== EPM2A, Laforin, Homo sapiens ==

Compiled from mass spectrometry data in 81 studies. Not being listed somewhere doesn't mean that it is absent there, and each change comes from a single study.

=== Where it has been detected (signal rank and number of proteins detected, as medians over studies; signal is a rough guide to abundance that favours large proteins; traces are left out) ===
  right ventricle myocardium — no. 620 of 2600 (1 study)
  soleus muscle — no. 740 of 3600 (1 study)
  left ventricle myocardium — no. 850 of 2700 (2 studies, 620 to 1100)
  type 2 skeletal muscle fibers — no. 710 of 1900 (1 study)
  skeletal muscle — no. 970 of 2400 (13 studies, middle half 780 to 1200)
  lens — no. 630 of 980 (1 study)
  interventricular septum — no. 1500 of 5400 (1 study)
  type 1 skeletal muscle fibers — no. 950 of 1900 (1 study)
  left ventricle — no. 1600 of 5000 (5 studies, 1200 to 2500)
  skeletal muscle fibers — no. 1100 of 2300 (6 studies, 510 to 1700)
  heart left ventricle — no. 1700 of 5500 (3 studies, 1200 to 2400)
  trophectoderm-like cells — no. 2400 of 8600 (1 study)
  primary hepatocytes — no. 2200 of 5400 (2 studies, 1900 to 2400)
  olfactory bulb — no. 1600 of 2700 (1 study)
  myocardium — no. 2400 of 6000 (1 study)
  articular chondrocytes — no. 2600 of 7200 (1 study)
  right atrial appendage — no. 2100 of 3900 (1 study)
  muscle-tendon tissue — no. 1900 of 3000 (1 study)
  hepatocytes — no. 2600 of 4600 (2 studies, 2400 to 2800)
  cerebral cortex — no. 2500 of 3700 (1 study)
  subcutaneous adipose tissue — no. 2800 of 4800 (2 studies, 1900 to 3700)
  NCI-H660 cells — no. 4100 of 9500 (1 study)
  liver — no. 3200 of 5400 (8 studies, middle half 2900 to 3700)
  thoracic aorta — no. 3600 of 6800 (1 study)
  left atrium — no. 3200 of 5300 (1 study)
  liver spheroids — no. 3400 of 5900 (1 study)
  A375 cells — no. 4100 of 8000 (2 studies, 2900 to 5300)
  white matter — no. 3800 of 6900 (1 study)
  H1299 cells — no. 4200 of 7500 (2 studies, 3700 to 4600)
  kidney tubulointerstitium — no. 4000 of 6800 (1 study)
  right atrium — no. 3600 of 5300 (1 study)
  cerebral organoids — no. 3900 of 6100 (1 study)
  Jurkat cells — no. 4700 of 8800 (2 studies, 4300 to 5200)
  kidney — no. 4100 of 6400 (1 study)
  prefrontal cortex — no. 5000 of 8500 (1 study)
  LNCaP cells — no. 5300 of 8800 (1 study)
  iPSC-derived cardiomyocytes — no. 5400 of 8500 (2 studies, 4000 to 6800)
  HepG2 cells — no. 5600 of 8200 (1 study)

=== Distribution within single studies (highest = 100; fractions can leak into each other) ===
  hepatocytes 100
  MN-60 cells 100, COG-LL-394h cells 84, COG-LL-355h cells 83, MOLT-4 cells 71, down to DND-41 cells 34

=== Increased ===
  day 1 vs day 0 of neuronal differentiation, in H9 human embryonic stem cells differentiating into induced neurons by NGN2 induction: 1.8x (n=2)
  day 2 vs day 0 of neuronal differentiation, in H9 human embryonic stem cells differentiating into induced neurons by NGN2 induction: 2.7x (n=2)
  day 4 vs day 0 of neuronal differentiation, in H9 human embryonic stem cells differentiating into induced neurons by NGN2 induction: 4.1x (n=2)
  day 6 vs day 0 of neuronal differentiation, in H9 human embryonic stem cells differentiating into induced neurons by NGN2 induction: 5.2x (n=2); this study has 3 more such comparisons
  day 60 vs day 5 of maturation, wild type, in human iPSC-derived cardiomyocytes: 78x (n=3)

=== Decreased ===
  Torin2 (24 h) vs DMSO, in human HMC3 microglial cells: 1.8x (n=3)
  iPSC 201B7 vs parental dermal fibroblasts, in human induced pluripotent stem cells 201B7 vs human dermal fibroblasts HDF1388 in culture: quantified only in Fibroblasts (n=3)
  hepatocellular carcinoma tumor vs adjacent non-tumor tissue, in liver tissue from patients with hepatocellular carcinoma: 3.9x (n=124)
  hepatocellular carcinoma tumor vs matched adjacent non-tumor tissue, in liver tissue of hepatocellular carcinoma patients: 4.7x (n=8)
  lymphocyte-rich hepatocellular carcinoma vs adjacent normal tissue, in formalin-fixed paraffin-embedded liver tissue from patients with hepatocellular carcinoma: 2.2x (n=13)
  long-term estrogen deprivation vs parental regular medium, in human MCF7 breast cancer cells: 1.8x (n=3)
  48 h after enzymatic dissociation vs undissociated monolayer, in human induced pluripotent stem cell-derived retinal pigment epithelium monolayers: 1.5x (n=3)
  10 µM TBBPS vs DMSO (8 days), in in vitro differentiated human SGBS adipocytes: 1.8x (n=4)
  10 µM TCBPS vs DMSO (8 days), in in vitro differentiated human SGBS adipocytes: 1.7x (n=4)

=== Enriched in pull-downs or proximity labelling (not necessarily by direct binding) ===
  UTP4-GFP pull-down vs control, in anti-GFP pull-downs from human HCT116 cells: 4.7x (n=3)
  RPS3A-GFP pull-down vs untagged control, in anti-GFP pull-downs from human HCT116 cells: 3.3x (n=3)

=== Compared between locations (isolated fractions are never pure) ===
  liver sinusoidal endothelial cells vs hepatocytes, in Homo sapiens: quantified only in Hepatocytes (n=3)